# Danio rerio cstf3 – Cleavage stimulation factor subunit 3 [F1QIB2]

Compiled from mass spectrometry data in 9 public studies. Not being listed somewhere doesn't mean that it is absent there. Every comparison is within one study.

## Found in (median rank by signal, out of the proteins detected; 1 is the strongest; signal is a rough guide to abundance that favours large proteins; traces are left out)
* gastrointestinal tract	rank 440 of 1700 (1 study)
* endothelial cells	rank 1000 of 2000 (1 study)
* PAC2 cells	rank 2100 of 6400 (1 study)
* embryo	rank 1500 of 2700 (2 studies, 840 to 2200)
* larval trunk	rank 2300 of 5700 (1 study)
* atrium	rank 2400 of 5300 (1 study)
* liver	rank 2600 of 5200 (1 study)
* ventricle	rank 2700 of 5000 (1 study)
* sperm	rank 3100 of 4700 (1 study)